## Protein changes in mouse bone marrow-derived dendritic cells 16 h after MHV-A59 infection

Dendritic cells were derived from mouse bone marrow with GM-CSF and infected with mouse hepatitis virus A59, a betacoronavirus, for 16 hours or mock-infected. Infected and control lysates were labelled with different stable-isotope dimethyl tags and mixed before LC-MS/MS, so they were measured in the same runs. Innate sensing of viral RNA induces interferon and a set of antiviral interferon-stimulated proteins.

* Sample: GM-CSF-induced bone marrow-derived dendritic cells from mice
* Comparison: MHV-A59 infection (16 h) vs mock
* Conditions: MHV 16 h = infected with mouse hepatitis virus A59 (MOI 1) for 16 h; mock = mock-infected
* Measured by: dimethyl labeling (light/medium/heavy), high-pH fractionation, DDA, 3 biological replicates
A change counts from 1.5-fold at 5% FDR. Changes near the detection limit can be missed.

Of 2158 proteins compared, 13 were higher and 6 lower in “MHV 16 h” than in “mock”.

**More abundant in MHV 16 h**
{"gene": "Saa3", "fold_change": "5.2x", "same_direction_in": "2/2", "q": 0.04}
{"gene": "Gbp2", "fold_change": "4.3x", "same_direction_in": "3/3", "q": 0.04}
{"gene": "Rsad2", "fold_change": "3.9x", "same_direction_in": "3/3", "q": 0.04}
{"gene": "Slfn5", "fold_change": "3.7x", "same_direction_in": "3/3", "q": 0.04}
{"gene": "Isg15", "fold_change": "3.5x", "same_direction_in": "3/3", "q": 0.04}
{"gene": "Rnf213", "fold_change": "2.8x", "same_direction_in": "3/3", "q": 0.04}
{"gene": "Stat2", "fold_change": "2.7x", "same_direction_in": "3/3", "q": 0.04}
{"gene": "Slc15a3", "fold_change": "2.4x", "same_direction_in": "3/3", "q": 0.04}
{"gene": "Gbp3", "fold_change": "2.4x", "same_direction_in": "3/3", "q": 0.04}
{"gene": "H2-Ab1", "fold_change": "2.4x", "same_direction_in": "3/3", "q": 0.04}
{"gene": "Acsl1", "fold_change": "2.4x", "same_direction_in": "3/3", "q": 0.04}
{"gene": "Pyhin1", "fold_change": "2.3x", "same_direction_in": "3/3", "q": 0.04}
{"gene": "Fscn1", "fold_change": "2.2x", "same_direction_in": "3/3", "q": 0.04}

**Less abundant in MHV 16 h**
{"gene": "Lyz1", "fold_change": "3.9x", "same_direction_in": "3/3", "q": 0.04}
{"gene": "Ccl6", "fold_change": "3.1x", "same_direction_in": "3/3", "q": 0.04}
{"gene": "Lpl", "fold_change": "3x", "same_direction_in": "3/3", "q": 0.04}
{"gene": "Apoe", "fold_change": "2.8x", "same_direction_in": "3/3", "q": 0.04}
{"gene": "Lyz2", "fold_change": "2.6x", "same_direction_in": "3/3", "q": 0.04}
{"gene": "Tpd52", "fold_change": "2.5x", "same_direction_in": "3/3", "q": 0.04}

The increases are dominated by interferon-stimulated proteins, including Gbp2, Gbp3, Rsad2, Isg15, Stat2, Slfn5 and Rnf213, along with the acute-phase protein serum amyloid A-3. Both lysozymes, apolipoprotein E, lipoprotein lipase and the chemokine Ccl6 are lower in infected cells.